Mus musculus Rgs14 (Regulator of G-protein signaling 14)

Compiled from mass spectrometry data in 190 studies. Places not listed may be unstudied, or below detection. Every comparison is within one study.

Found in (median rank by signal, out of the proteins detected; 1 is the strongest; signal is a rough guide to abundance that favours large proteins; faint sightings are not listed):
  blood myeloid cells | #1200 of 6000 (1 study)
  MutuDC cells | #1300 of 6400 (1 study)
  bone marrow neutrophils | #1400 of 4000 (3 studies, 940 to 1600)
  hippocampus | #1500 of 4300 (41 studies, middle half 1300 to 1800)
  B cells | #1900 of 6800 (2 studies, 1800 to 2000)
  synovial fluid cells | #1400 of 3100 (1 study)
  cerebral cortex | #2100 of 6300 (11 studies, middle half 1600 to 2500)
  corpus callosum | #1900 of 5100 (2 studies, 1400 to 2400)
  peritoneal mast cells | #1800 of 4700 (1 study)
  mast cells | #2200 of 6600 (1 study)
  cortex | #2000 of 5400 (2 studies, 1900 to 2100)
  prefrontal cortex | #2100 of 5600 (4 studies, 1100 to 2800)
  peritoneal macrophages | #2300 of 6800 (1 study)
  CD4+ T cells | #2400 of 7100 (7 studies, 1900 to 3700)
  lung neutrophils | #1800 of 4000 (2 studies)
  hippocampal CA pyramidal cell layer | #1700 of 3800 (1 study)
  nucleus accumbens | #2100 of 5400 (1 study)
  striatum | #2200 of 5700 (7 studies, 1600 to 3700)
  naive CD4+ T cells | #1800 of 3800 (3 studies, 1700 to 2000)
  Hoxb8-derived neutrophils | #1900 of 3900 (1 study)
  γδT17 cells | #2400 of 6100 (1 study)
  brain | #2400 of 5800 (30 studies, middle half 2000 to 2800)
  peritoneal exudate cells | #2200 of 4700 (1 study)
  bone marrow monocytes | #2100 of 4100 (1 study)
  spleen T cells | #1900 of 3300 (1 study)
  dentate gyrus | #2300 of 4700 (1 study)
  Hoxb8-derived macrophages | #2400 of 5100 (2 studies, 2000 to 2800)
  cytotoxic T cells | #2700 of 6600 (5 studies, 2200 to 2800)
  lineage-negative bone marrow cells | #2100 of 4000 (1 study)
  frontal cortex | #2500 of 5400 (2 studies, 2000 to 3000)
  spleen B cells | #2700 of 5900 (2 studies, 2600 to 2700)
  blood progenitor cells | #3200 of 8300 (1 study)
  thalamus | #3400 of 8800 (1 study)
  activated CD4+ T cells | #2500 of 4600 (2 studies, 2400 to 2600)
  T cells | #2900 of 6100 (3 studies, 2800 to 3700)
  T-cell blasts | #2400 of 4100 (1 study)
  bone marrow-derived dendritic cells | #2200 of 3200 (1 study)
  naive CD8+ T cells | #2600 of 4700 (2 studies, 2400 to 2900)
  bone marrow inflammatory monocytes | #3100 of 6700 (1 study)
  bone marrow | #3400 of 7600 (2 studies, 2800 to 3900)
  femur | #3200 of 6200 (1 study)
  forearm bone | #3300 of 6400 (1 study)
  spleen | #3400 of 7100 (6 studies, 2100 to 4800)
  alveolar macrophages | #2600 of 4000 (1 study)
  dentate gyrus granule cell layer | #2500 of 3700 (1 study)
  pelvis | #3300 of 6100 (1 study)
  bone marrow-derived macrophages | #3400 of 6300 (6 studies, 1600 to 3900)
  splenic red pulp macrophages | #3400 of 6400 (1 study)
  thymus | #3900 of 7800 (3 studies, 1700 to 4200)
  midbrain | #3200 of 5100 (1 study)
  hippocampal graft (Homo sapiens with Mus musculus) | #4000 of 7600 (1 study)
  AML cells | #3500 of 5600 (1 study)
  forebrain excitatory neurons | #3200 of 4700 (1 study)
  hypothalamus | #3900 of 7100 (3 studies, 3500 to 4800)
  Th17 cells | #3600 of 6000 (1 study)
  Th2 cells | #4000 of 7200 (2 studies, 3400 to 4500)
  calvaria | #3200 of 4600 (1 study)
  liver-recruited macrophages | #3200 of 4600 (1 study)
  RAW264.7 cells | #3800 of 6200 (1 study)
  CD8+ T cells | #4000 of 6700 (7 studies, 2000 to 4900)
  spinal cord macrophages | #4700 of 8400 (1 study)
  kidney | #5300 of 11000 (1 study)
  preosteoclasts | #3900 of 5600 (1 study)
  J774A.1 cells | #4100 of 5900 (1 study)
  lymph node T cells | #4600 of 7000 (1 study)
  IMG microglial cells | #4900 of 7700 (2 studies)
  microglia | #5000 of 8000 (2 studies, 3400 to 6600)
  cortical neurons | #5200 of 8600 (1 study)
  liver | #6000 of 11000 (1 study)
  primary neurons | #6000 of 9200 (1 study)

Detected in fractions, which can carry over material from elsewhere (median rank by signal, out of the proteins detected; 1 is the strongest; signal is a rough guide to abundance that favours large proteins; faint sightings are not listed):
  bone marrow neutrophils, neutrophil extracellular traps | #1100 of 4600 (1 study)
  hippocampus, cytosol | #1400 of 7800 (1 study)
  cerebral cortex, synaptoneurosomes | #1700 of 8600 (1 study)
  bone marrow, cytoplasm | #1600 of 7300 (1 study)
  hippocampus, synaptosomes | #1800 of 8100 (1 study)
  brain, membranes | #1400 of 4600 (1 study)
  cerebral cortex, cytosol | #2200 of 8200 (1 study)
  striatum, synaptosomes | #2300 of 7800 (1 study)

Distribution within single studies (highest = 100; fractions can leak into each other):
  hippocampus 100, cerebral cortex 45
  brain 100, kidney 29, liver 21
  brain 100, bone marrow 41, spleen 22
  hippocampus 100, septum 84, frontal cortex 77, olfactory bulb 63, down to cerebellum 9

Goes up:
  MYCi361 vs untreated, both activated [primary B cells from mouse lymph nodes]: 1.7x (n=3)
  4 weeks vs 1 week of age [brain of C57BL/6J mice]: 7.8x (n=9)
  poly(I:C) (10 µg/ml, 24 h) vs untrained [macrophages differentiated in culture from mouse Hoxb8 progenitors with M-CSF]: 1.8x (n=4)
  IFN-γ activation vs resting [phagosomes isolated from RAW264.7 mouse macrophages]: quantified only in IFN-γ (n=3)
  4 weeks vs 1 week of age [spleen of C57BL/6J mice]: 2.1x (n=10)
  cold (5 °C) vs thermoneutral (30 °C), 3 weeks [subcutaneous white adipose tissue of male C57BL/6J mice]: 2x (n=5)

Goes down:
  LPS + IL-4 stimulation vs naive [primary B cells from mouse lymph nodes, activated in culture]: 4.6x (n=3)
  activated vs naive [primary B cells from mouse lymph nodes]: 6.1x (n=3)
  LPS and IL-4 (24 h) vs naive [CD19+ B cells sorted from lymph nodes of adult C57BL/6 mice]: 3.3x (n=3)
  TLR9 ligand added vs none, in wild-type B cells stimulated with anti-IgM and anti-CD40 [splenic CD23+ B cells from mice, purified and stimulated in vitro]: 1.7x (n=4)
  TLR9 ligand added vs none, in Rock1 knockout B cells stimulated with anti-IgM and anti-CD40 [splenic CD23+ B cells from mice, purified and stimulated in vitro]: 1.5x (n=4)
  anti-CD40 (40 h) vs naive [B cells purified from lymph nodes of adult C57BL/6 mice]: 1.9x (n=3)
  anti-CD40 + IL-4 (40 h) vs naive [B cells purified from lymph nodes of adult C57BL/6 mice]: 7.1x (n=3)
  anti-IgM (40 h) vs naive [B cells purified from lymph nodes of adult C57BL/6 mice]: 5.2x (n=3)
  anti-IgM + anti-CD40 (40 h) vs naive [B cells purified from lymph nodes of adult C57BL/6 mice]: 9.1x (n=3); this study has 2 more such comparisons
  Compound 27 Elovl1 inhibitor (7 days) vs vehicle [membrane fraction of bone marrow cells from INR leukemic mice co-cultured with bone marrow endothelial cells]: 2.4x (n=3)
  CD3/CD28 activation for 24 h vs non-stimulated, empty vector [primary CD4+ T cells from mice transduced with an empty vector]: 2x (n=4)
  CD3/CD28 activation for 48 h vs non-stimulated, empty vector [primary CD4+ T cells from mice transduced with an empty vector]: 2.2x (n=4)
  CD3/CD28 stimulation for 48 h vs not stimulated, Foxk1 knockout [CD8+ T cells from wild-type mice]: 2.7x (n=4)
  LPS (6 h) vs untreated, in MARCKS knockout cells [immortalized mouse macrophages with CRISPR MARCKS knockout]: 3.2x (n=3)
  LPS (24 h) vs untreated, in MARCKS knockout cells [immortalized mouse macrophages with CRISPR MARCKS knockout]: 3.6x (n=3)
  CpG vs mock [MutuDC dendritic cell line from mouse]: 2x (n=3)
  24 h activation with anti-CD3/CD28 vs resting, young mice [naive CD4+ T cells purified from spleens of mice]: 2.6x (n=3)

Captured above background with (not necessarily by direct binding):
  anti-Gαo immunoprecipitate (GDP-treated lysate) vs control IgG immunoprecipitate [immunoprecipitates from adult mouse brain lysates]: quantified only in Gαo GDP (n=3)
  10 µM sterculic acid vs vehicle, no LPS [streptavidin pull-downs of biotin-tetrazine clicked proteins from mouse DC2.4 dendritic cells]: 3x (n=3)

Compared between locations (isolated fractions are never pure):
  isolated brain endothelial cells vs full brain tissue [Mus musculus]: 18x lower (n=4)
  cerebellum vs frontal cortex [Mus musculus]: 8.1x lower (n=8)
  hippocampus vs cerebral cortex [Mus musculus]: 2.3x higher (n=16)
  kidney vs brain [Mus musculus]: 3.5x lower (n=2)
  liver vs brain [Mus musculus]: 4.8x lower (n=2)
  pDC vs cDC1 [Mus musculus]: 1.6x higher (n=4)
  TIS vs parental cell lysate [Mus musculus T-cell blasts]: 6.9x higher (n=3)

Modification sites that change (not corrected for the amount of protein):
  S198 phosphorylation (P97492): ruxolitinib and EPO vs EPO alone, wild-type JAK2 [mouse Ba/F3 pro-B cells expressing JAK2]: 2.9x higher (n=4)
  S199 phosphorylation (P97492): JAK2 V617F vs wild-type JAK2, both untreated [mouse Ba/F3 pro-B cells expressing JAK2]: 1.6x lower (n=4)
  S199 phosphorylation (P97492): EPO vs untreated, wild-type JAK2 [mouse Ba/F3 pro-B cells expressing JAK2]: 2.5x lower (n=4)
  S199 phosphorylation (P97492): ruxolitinib and EPO vs EPO alone, wild-type JAK2 [mouse Ba/F3 pro-B cells expressing JAK2]: 2.8x higher (n=4)
  S199 phosphorylation (P97492): Ybx1 shRNA knockdown vs non-targeting shRNA [mouse Ba/F3 pro-B cells expressing JAK2 V617F]: 1.6x higher (n=4)
  S203 phosphorylation (P97492): EPO vs untreated, wild-type JAK2 [mouse Ba/F3 pro-B cells expressing JAK2]: 1.9x lower (n=4)
  S203 phosphorylation (P97492): TrkC D240A;D242A knock-in vs wild type [cortex of 4-6 week-old mice]: 1.5x lower (n=4)
  S218 phosphorylation (P97492): EPO vs untreated, wild-type JAK2 [mouse Ba/F3 pro-B cells expressing JAK2]: 2.2x lower (n=4)
  S218 phosphorylation (P97492): ruxolitinib and EPO vs EPO alone, wild-type JAK2 [mouse Ba/F3 pro-B cells expressing JAK2]: 2.1x higher (n=4)
  S218 phosphorylation (P97492): MEK inhibitor vs DMSO [mouse Ba/F3 pro-B cells expressing JAK2 V617F]: 2.6x lower (n=4)
  S218 phosphorylation (P97492): P301S (PS19) tauopathy model vs wild type [brain (anterior left hemisphere) of mice]: 1.6x higher (n=4)
  S218 phosphorylation (P97492): TrkC D240A;D242A knock-in vs wild type [cortex of 4-6 week-old mice]: 1.4x lower (n=4)
  S292 phosphorylation (P97492): JAK2 V617F vs wild-type JAK2, both untreated [mouse Ba/F3 pro-B cells expressing JAK2]: quantified only in WT untreated (n=4)
  S339 phosphorylation (P97492): pilocarpine-induced status epilepticus vs mock treatment, both 4 h after, diazepam given to both [hippocampus of adult male C57BL/6N mice]: 1.8x lower (n=4)